Title: Arabidopsis thaliana seedling shoots: 48 h phosphate resupply versus continued phosphate starvation

Arabidopsis thaliana seedlings were grown for 5 days on low phosphate (20 µM). They were then either given 2 mM potassium phosphate or kept on low phosphate for 48 h before shoots were harvested. Phosphate-starved plants accumulate purple acid phosphatases, PHT1 phosphate transporters and enzymes that swap phospholipids for galactolipids and sulfolipids, and refeeding is expected to reverse this.

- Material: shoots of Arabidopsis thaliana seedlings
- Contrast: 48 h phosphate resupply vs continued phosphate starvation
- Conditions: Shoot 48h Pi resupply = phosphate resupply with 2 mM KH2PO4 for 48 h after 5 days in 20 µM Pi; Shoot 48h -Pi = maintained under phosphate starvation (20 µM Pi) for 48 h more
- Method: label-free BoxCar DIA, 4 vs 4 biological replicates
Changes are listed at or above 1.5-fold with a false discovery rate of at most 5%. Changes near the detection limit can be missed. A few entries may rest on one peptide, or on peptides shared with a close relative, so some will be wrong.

Of 6168 proteins compared, 175 were higher and 100 lower in “Shoot 48h Pi resupply” than in “Shoot 48h -Pi”.

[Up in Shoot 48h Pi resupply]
gene,name,fold,consistent_replicates
At3g09210,(thale cress) hypothetical protein,17×,4/4
RH39,DEAD-box ATP-dependent RNA helicase 39,14×,4/4
At1g30880,Uncharacterized protein,10×,4/4
ADS3,"Palmitoyl-monogalactosyldiacylglycerol delta-7 desaturase, chloroplastic",9.9×,4/4
At4g34290,(thale cress) hypothetical protein,8×,4/4
AT1G67630.1,,7.1×,4/4
RNC1,"Ribonuclease III domain-containing protein RNC1, chloroplastic",7×,4/4
At5g66470,"GTPase ERA-like, chloroplastic",6.9×,4/4
RH3,"DEAD-box ATP-dependent RNA helicase 3, chloroplastic",6.5×,4/4
PUMPKIN,"Uridylate kinase PUMPKIN, chloroplastic",6.4×,4/4
RH10,DEAD-box ATP-dependent RNA helicase 10,6.2×,4/4
rpl33,Large ribosomal subunit protein bL33c,5.7×,3/3
rps8,Small ribosomal subunit protein uS8c,5.7×,4/4
NATA1,L-ornithine N5-acetyltransferase NATA1,5.4×,4/4
RPL3A,Large ribosomal subunit protein uL3c,5.2×,4/4
At1g27020,2-oxoadipate dioxygenase/decarboxylase,5×,4/4
At1g10490,RNA cytidine acetyltransferase 1,4.8×,4/4
rps15,Small ribosomal subunit protein uS15c,4.7×,4/4
RACK1C,Small ribosomal subunit protein RACK1x,4.7×,4/4
At1g29025,Calcium-binding EF-hand family protein,4.6×,2/2
RH26,DEAD-box ATP-dependent RNA helicase 26,4.5×,4/4
RPL11,Large ribosomal subunit protein uL11c,4.5×,4/4
rpl16,Large ribosomal subunit protein uL16c,4.4×,4/4
BOP1,Ribosome biogenesis protein BOP1 homolog,4.4×,4/4
ALY3,THO complex subunit 4C,4.3×,4/4
P67,"Pentatricopeptide repeat-containing protein At4g16390, chloroplastic",4.2×,4/4
RH22,DEAD-box ATP-dependent RNA helicase 22,4.2×,4/4
At3g04650,AT3g04650/F7O18_13,4.1×,4/4
LPE1,"Protein LOW PHOTOSYNTHETIC EFFICIENCY 1, chloroplastic",4.1×,4/4
rpl23-A,Large ribosomal subunit protein uL23cz/uL23cy,4.1×,4/4
RPL1,Large ribosomal subunit protein uL1c,3.9×,4/4
GUN4,"Tetrapyrrole-binding protein, chloroplastic",3.8×,4/4
RPL17,Large ribosomal subunit protein bL17c,3.7×,4/4
rps7-A,Small ribosomal subunit protein uS7cz/uS7cy,3.7×,4/4
RPP2B,Large ribosomal subunit protein P2y,3.7×,4/4
At2g19870,"rRNA methyltransferase 1, mitochondrial",3.6×,4/4
At3g19000,2-oxoglutarate (2OG) and Fe(II)-dependent oxygenase superfamily protein,3.5×,4/4
At1g50920,Nucleolar GTP-binding protein 1,3.5×,4/4
At1g12800,Uncharacterized protein At1g12800,3.4×,4/4
RH32,DEAD-box ATP-dependent RNA helicase 32,3.4×,4/4
PHOT1,Phototropin-1,3.4×,4/4
RPL4,Large ribosomal subunit protein uL4c,3.3×,4/4
AT5G64420.1,,3.3×,4/4
RH28,DEAD-box ATP-dependent RNA helicase 28,3.2×,4/4
RPL6,Large ribosomal subunit protein uL6c,3.2×,4/4
RFS6,Probable galactinol--sucrose galactosyltransferase 6,3.2×,4/4
At1g62780,"Dimethylallyl, adenosine tRNA methylthiotransferase",3.2×,4/4
rpl20,Large ribosomal subunit protein bL20c,3.2×,4/4
At3g06530,Uncharacterized protein At3g06530,3.2×,4/4
At3g62530,Uncharacterized protein At3g62530,3.2×,4/4
CHLH,"Magnesium-chelatase subunit ChlH, chloroplastic",3.1×,4/4
RPS3B,Small ribosomal subunit protein uS3y,3.1×,4/4
RPL7A,Large ribosomal subunit protein uL30z,3.1×,4/4
RPL31,Large ribosomal subunit protein bL31c,3×,4/4
RPL13AA,Large ribosomal subunit protein uL13z,3×,4/4
CP29B,"RNA-binding protein CP29B, chloroplastic",3×,4/4
rps18,Small ribosomal subunit protein bS18c,3×,4/4
RPL28A,Large ribosomal subunit protein eL28z,3×,4/4
MBF1A,Multiprotein-bridging factor 1a,3×,4/4
At5g08180,H/ACA ribonucleoprotein complex subunit 2-like protein,2.9×,4/4
rps2,Small ribosomal subunit protein uS2c,2.9×,4/4
RP1,"Pyruvate, phosphate dikinase regulatory protein 1, chloroplastic",2.8×,4/4
At5g24690,Uncharacterized protein At5g24690,2.8×,4/4
GASA1,Gibberellin-regulated protein 1,2.8×,4/4
BXL1,Beta-D-xylosidase 1,2.8×,4/4
FIB1,rRNA 2'-O-methyltransferase fibrillarin 1,2.7×,4/4
RPL9,Large ribosomal subunit protein bL9c,2.7×,4/4
At4g00750,Probable methyltransferase PMT15,2.7×,4/4
RPP2A,Large ribosomal subunit protein P2z,2.7×,4/4
At3g08890,DUF538 family protein,2.7×,4/4
RPL27B,Large ribosomal subunit protein eL27y,2.6×,4/4
RPL24B,Large ribosomal subunit protein eL24y,2.6×,4/4
rps4,Small ribosomal subunit protein uS4c,2.6×,4/4
At5g01210,AT5g01210/F7J8_190,2.5×,4/4
RPS7C,Small ribosomal subunit protein eS7x,2.5×,4/4
AT3G49990.1,,2.5×,4/4
BGAL1,Beta-galactosidase 1,2.5×,4/4
RACK1B,Small ribosomal subunit protein RACK1y,2.5×,4/4
RPL13,Large ribosomal subunit protein uL13c,2.5×,4/4
At4g10480,Nascent polypeptide-associated complex subunit alpha-like protein 4,2.4×,4/4
RPS28C,Small ribosomal subunit protein eS28x,2.4×,4/4
At3g46280,Uncharacterized protein At3g46280,2.4×,4/4
MSR2,Protein MANNAN SYNTHESIS-RELATED 2,2.4×,4/4
RPS24B,Small ribosomal subunit protein eS24y,2.3×,4/4
At3g46270,Malectin-like domain-containing protein,2.3×,4/4
RPL18B,Large ribosomal subunit protein eL18y,2.3×,4/4
2ODDC23.2,Homoarginine-6-hydroxylase 2-ODD-C23.2,2.3×,4/4
RPS7B,Small ribosomal subunit protein eS7y,2.3×,4/4
IQD2,Protein IQ-DOMAIN 2,2.3×,4/4
RPS6B,Small ribosomal subunit protein eS6y,2.3×,4/4
AT5G58630.1,,2.3×,4/4
RPL22B,Large ribosomal subunit protein eL22z,2.3×,4/4
RPL21A,Large ribosomal subunit protein eL21z/eL21y,2.3×,4/4
RPL7AA,Large ribosomal subunit protein eL8z,2.2×,4/4
RPL26A,Large ribosomal subunit protein uL24z,2.2×,4/4
RPS4B,Small ribosomal subunit protein eS4y,2.2×,4/4
RPL32B,Large ribosomal subunit protein eL32y,2.2×,4/4
RPL7C,Large ribosomal subunit protein uL30x,2.1×,4/4
RPL28C,Large ribosomal subunit protein eL28y,2.1×,4/4
RPS27A/RPS27B,Small ribosomal subunit protein eS27z,2.1×,4/4
RPL5A,Large ribosomal subunit protein uL18z,2.1×,4/4
LA1,La protein 1,2.1×,4/4
RPSaA,Small ribosomal subunit protein uS2z,2.1×,4/4
RBG7,Glycine-rich RNA-binding protein 7,2.1×,4/4
RPL6A,Large ribosomal subunit protein eL6z,2.1×,4/4
RPL12A/RPL12B,Large ribosomal subunit protein uL11z,2.1×,4/4
RPL38A,Large ribosomal subunit protein eL38z/eL38y,2.1×,4/4
ADNT1,Mitochondrial adenine nucleotide transporter ADNT1,2.1×,4/4
RPP0B,Large ribosomal subunit protein uL10y,2.1×,4/4
RPS18A,Small ribosomal subunit protein uS13z/uS13y/uS13x,2.1×,4/4
IPMS2,"2-isopropylmalate synthase 2, chloroplastic",2.1×,4/4
CP33,"RNA-binding protein CP33, chloroplastic",2×,4/4
At4g28740,LOW PSII ACCUMULATION-like protein,2×,4/4
RPP1C,Large ribosomal subunit protein P1y,2×,4/4
RBP45B,Polyadenylate-binding protein RBP45B,2×,4/4
RPS2A/RPS2B,Small ribosomal subunit protein uS5z,2×,4/4
SMT1,Cycloartenol-C-24-methyltransferase,2×,4/4
NUCL1,Nucleolin 1,2×,4/4
TOC159,"Translocase of chloroplast 159, chloroplastic",2×,4/4
TIF3F1,Eukaryotic translation initiation factor 3 subunit F,2×,4/4
GLT1,"Glutamate synthase 1 [NADH], chloroplastic",2×,4/4
CLPC2,"Chaperone protein ClpC2, chloroplastic",2×,4/4
TIM23-2,Mitochondrial import inner membrane translocase subunit TIM23-2,2×,4/4
RPL27AB/RPL27AC,Large ribosomal subunit protein uL15y,2×,4/4
RPS13A,Small ribosomal subunit protein uS15z,2×,4/4
RPS16B,Small ribosomal subunit protein uS9y,2×,4/4
RPS3A,Small ribosomal subunit protein uS3z,1.9×,4/4
NIA2,Nitrate reductase [NADH] 2,1.9×,4/4
RPS10C,Small ribosomal subunit protein eS10x,1.9×,4/4
RPS8A,Small ribosomal subunit protein eS8z,1.9×,4/4
BETAC-AD,Beta-adaptin-like protein C,1.9×,4/4
RPS24A,Small ribosomal subunit protein eS24z,1.9×,4/4
RPL6C/RPL6B,Large ribosomal subunit protein eL6x,1.9×,4/4
At5g44390,Berberine bridge enzyme-like 25,1.9×,4/4
ARP1,Large ribosomal subunit protein uL3z,1.9×,4/4
At2g03820,60S ribosomal export protein NMD3,1.9×,4/4
FAD7,"sn-2 acyl-lipid omega-3 desaturase (ferredoxin), chloroplastic",1.8×,4/4
APR3,"5'-adenylylsulfate reductase 3, chloroplastic",1.8×,4/4
RPL17A,Large ribosomal subunit protein uL22z,1.8×,4/4
At3g02200,Eukaryotic translation initiation factor 3 subunit M,1.8×,4/4
RPL35B,Large ribosomal subunit protein uL29y,1.8×,4/4
UGT71B7,UDP-glycosyltransferase 71B7,1.8×,4/4
RPS9B,Small ribosomal subunit protein uS4z,1.8×,4/4
DHS1,"Phospho-2-dehydro-3-deoxyheptonate aldolase 1, chloroplastic",1.8×,4/4
At2g37230,Large ribosomal subunit protein mL102 (rPPR5),1.8×,4/4
RPS12A,Small ribosomal subunit protein eS12z,1.8×,4/4
METK4,S-adenosylmethionine synthase 4,1.7×,4/4
RPL13AD,Large ribosomal subunit protein uL13w,1.7×,4/4
FMT,Clustered mitochondria protein,1.7×,4/4
RPL9B,Large ribosomal subunit protein uL6z/uL6y,1.7×,4/4
RPL10AA,Large ribosomal subunit protein uL1z,1.7×,4/4
BTF3,Basic transcription factor 3,1.7×,4/4
TIF3A1,Eukaryotic translation initiation factor 3 subunit A,1.7×,4/4
CSLC6,Probable xyloglucan glycosyltransferase 6,1.7×,4/4
RPS3AB,Small ribosomal subunit protein eS1y,1.7×,4/4
At3g03920,Putative H/ACA ribonucleoprotein complex subunit 1-like protein 1,1.7×,4/4
DRG1,Developmentally-regulated G-protein 1,1.7×,4/4
RPL7B,Large ribosomal subunit protein uL30y,1.7×,4/4
RPS16A,Small ribosomal subunit protein uS9z,1.7×,4/4
RNJ,Ribonuclease J,1.7×,4/4
HSP70-9,"Heat shock 70 kDa protein 9, mitochondrial",1.7×,4/4
PDH-E1 ALPHA,"Pyruvate dehydrogenase E1 component subunit alpha-3, chloroplastic",1.7×,4/4
RPS17A,Small ribosomal subunit protein eS17z,1.7×,4/4
RPL18AB,Large ribosomal subunit protein eL20y,1.6×,4/4
HSP90-5,"Heat shock protein 90-5, chloroplastic",1.6×,4/4
RPL4A,Large ribosomal subunit protein uL4z,1.6×,4/4
RPL10A,Large ribosomal subunit protein uL16z,1.6×,4/4
TIF3H1,Eukaryotic translation initiation factor 3 subunit H,1.6×,4/4
At2g14880,DM2 domain-containing protein,1.6×,4/4
RGGC,RGG repeats nuclear RNA binding protein C,1.6×,4/4
AT5G25780.1,,1.6×,4/4
LPEAT1,Lysophospholipid acyltransferase LPEAT1,1.6×,4/4
PRMT13,Probable histone-arginine methyltransferase 1.3,1.5×,4/4
GYRBC/GYRBM,"DNA gyrase subunit B, chloroplastic",1.5×,4/4
RPS11A,Small ribosomal subunit protein uS17z,1.5×,4/4

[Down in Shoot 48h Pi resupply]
gene,name,fold,consistent_replicates
PAP17,Purple acid phosphatase 17,42×,4/4
MGD3,"Monogalactosyldiacylglycerol synthase 3, chloroplastic",15×,4/4
OCT1,Organic cation/carnitine transporter 1,14×,2/2
GPT2,"Glucose-6-phosphate/phosphate translocator 2, chloroplastic",11×,2/2
BG2,"Glucan endo-1,3-beta-glucosidase, acidic isoform",7.9×,4/4
PHT1-4,Inorganic phosphate transporter 1-4,7.1×,4/4
ABCG22,ABC transporter G family member 22,6.4×,4/4
ABCC3,ABC transporter C family member 3,6.3×,4/4
ERD2B,ER lumen protein-retaining receptor B,5.8×,3/3
PPA4,Soluble inorganic pyrophosphatase 4,5.7×,4/4
SPD1,Protein SEEDLING PLASTID DEVELOPMENT 1,5.6×,4/4
At1g26690,Transmembrane emp24 domain-containing protein p24delta9,5.5×,4/4
At1g67360,REF/SRPP-like protein At1g67360,5.3×,4/4
UGT84A2,UDP-glycosyltransferase 84A2,4.9×,4/4
PLPZETA2,Phospholipase D zeta 2,4.7×,4/4
HHP4/HHP5,Heptahelical transmembrane protein 4,4.5×,4/4
ABCC10,ABC transporter C family member 10,4.4×,4/4
EGC2,EG45-like domain containing protein 2,4.4×,4/4
LECRK17,L-type lectin-domain containing receptor kinase I.7,4.3×,3/3
ICS1,"Isochorismate synthase 1, chloroplastic",3.8×,4/4
MGD1,"Monogalactosyldiacylglycerol synthase 1, chloroplastic",3.6×,4/4
PPH,"Pheophytinase, chloroplastic",3.4×,3/3
CAR8,Protein C2-DOMAIN ABA-RELATED 8,3.4×,4/4
PAP27,Probable inactive purple acid phosphatase 27,3.3×,4/4
SQD2,Sulfoquinovosyl transferase SQD2,3.3×,4/4
PAP22,Purple acid phosphatase 22,3.2×,4/4
At4g28940,Phosphorylase superfamily protein,3×,4/4
UGT75C1,UDP-glycosyltransferase 75C1,3×,4/4
LEA14,Probable desiccation-related protein LEA14,2.9×,4/4
At1g08880/At1g54690,Probable histone H2AXa,2.9×,4/4
VSP2,Vegetative storage protein 2,2.9×,4/4
At5g27670,Probable histone H2A.5,2.9×,4/4
At1g56580,(thale cress) hypothetical protein,2.9×,4/4
TOM2A,Tobamovirus multiplication protein 2A,2.8×,4/4
ALA2,Phospholipid-transporting ATPase 2,2.8×,4/4
ChiC,Class V chitinase,2.8×,4/4
AOX1A,"Ubiquinol oxidase 1a, mitochondrial",2.8×,4/4
NPC4,Non-specific phospholipase C4,2.7×,4/4
At4g36850,AT4G36850 protein,2.7×,4/4
F3H,"Naringenin,2-oxoglutarate 3-dioxygenase",2.6×,4/4
At1g58270,Expressed protein,2.6×,4/4
At5g61820,Stress up-regulated Nod 19 protein,2.5×,4/4
GPX6,"Probable phospholipid hydroperoxide glutathione peroxidase 6, mitochondrial",2.4×,4/4
PHF1,SEC12-like protein 1,2.4×,4/4
CAR1,Protein C2-DOMAIN ABA-RELATED 1,2.4×,4/4
PLC2,Phosphoinositide phospholipase C 2,2.4×,4/4
PHT1-1/PHT1-2,Inorganic phosphate transporter 1-1,2.4×,4/4
HIR3,Hypersensitive-induced response protein 3,2.3×,4/4
TRX5,Thioredoxin H5,2.3×,4/4
MPT2,"Mitochondrial phosphate carrier protein 2, mitochondrial",2.3×,4/4
At1g14910,Putative clathrin assembly protein At1g14910,2.3×,4/4
At3g22850,(thale cress) hypothetical protein,2.3×,4/4
XTH24,Xyloglucan endotransglucosylase/hydrolase protein 24,2.3×,4/4
SAL3,"Probable 3'(2'),5'-bisphosphate nucleotidase 3",2.2×,4/4
GBSS1,"Granule-bound starch synthase 1, chloroplastic/amyloplastic",2.2×,4/4
CYP19-2,Peptidyl-prolyl cis-trans isomerase CYP19-2,2.1×,4/4
PAL1,Phenylalanine ammonia-lyase 1,2.1×,4/4
TBL37,Protein trichome birefringence-like 37,2.1×,4/4
COX2,Cytochrome c oxidase subunit 2,2.1×,4/4
SQD1,"UDP-sulfoquinovose synthase, chloroplastic",2×,4/4
SPS4,Sucrose-phosphate synthase 4,2×,4/4
At5g34940,Heparanase-like protein 3,2×,4/4
PGDH2,"D-3-phosphoglycerate dehydrogenase 2, chloroplastic",2×,4/4
PPA5,Soluble inorganic pyrophosphatase 5,1.9×,4/4
P5CSA,Delta-1-pyrroline-5-carboxylate synthase A,1.9×,4/4
CCH,Copper transport protein CCH,1.9×,4/4
GSTU19,Glutathione S-transferase U19,1.9×,4/4
psaB,Photosystem I P700 chlorophyll a apoprotein A2,1.9×,4/4
OEP161,"Outer envelope pore protein 16-1, chloroplastic",1.9×,4/4
PGIP1,Polygalacturonase inhibitor 1,1.9×,4/4
SARD4,Protein SAR DEFICIENT 4,1.9×,4/4
TGG3,Putative myrosinase 3,1.8×,4/4
PAP10,Purple acid phosphatase 10,1.8×,4/4
PAH2,Phosphatidate phosphatase PAH2,1.8×,4/4
ANN1,Annexin D1,1.8×,4/4
PES1,"Phytyl ester synthase 1, chloroplastic",1.8×,4/4
At3g54440,beta-galactosidase,1.8×,4/4
MPK8,Mitogen-activated protein kinase 8,1.8×,4/4
CPFTSY,"Cell division protein FtsY homolog, chloroplastic",1.7×,4/4
MLP43,MLP-like protein 43,1.7×,4/4
XTH23,Probable xyloglucan endotransglucosylase/hydrolase protein 23,1.7×,4/4
APL3,"Glucose-1-phosphate adenylyltransferase large subunit 3, chloroplastic",1.7×,4/4
SBE2.2,"1,4-alpha-glucan-branching enzyme 2-2, chloroplastic/amyloplastic",1.7×,4/4
At1g07750,AT1G07750 protein,1.7×,4/4
At1g66430,"Probable fructokinase-6, chloroplastic",1.7×,4/4
MPK11,Mitogen-activated protein kinase 11,1.7×,4/4
PAP2,"Probable plastid-lipid-associated protein 2, chloroplastic",1.7×,4/4
LHCB2.2,"Chlorophyll a-b binding protein 2.2, chloroplastic",1.7×,4/4
BGLU44,Beta-glucosidase 44,1.7×,4/4
At5g20400,(thale cress) hypothetical protein,1.6×,4/4
PPC1,Phosphoenolpyruvate carboxylase 1,1.6×,4/4
GDPD5,Glycerophosphodiester phosphodiesterase GDPD5,1.6×,4/4
PHS2,"Alpha-glucan phosphorylase 2, cytosolic",1.6×,4/4
rbcL,Ribulose bisphosphate carboxylase large chain,1.6×,4/4
PPC3,Phosphoenolpyruvate carboxylase 3,1.6×,4/4
AOC1,"Allene oxide cyclase 1, chloroplastic",1.6×,4/4
ALDH11A3,NADP-dependent glyceraldehyde-3-phosphate dehydrogenase,1.6×,4/4
At3g15980,Coatomer subunit beta'-3,1.5×,4/4
GAD1,Glutamate decarboxylase 1,1.5×,4/4
psaA,Photosystem I P700 chlorophyll a apoprotein A1,1.5×,4/4

Proteins lower after refeeding include classic starvation markers: purple acid phosphatases PAP17, PAP22 and PAP10, the transporter PHT1-4, and the lipid-remodelling enzymes MGD3, MGD1 and SQD2. Proteins higher after refeeding are dominated by chloroplast ribosomal proteins, DEAD-box RNA helicases and ribosome biogenesis factors such as BOP1, consistent with renewed growth. Some fold changes are very large because the protein is near the detection limit in one condition.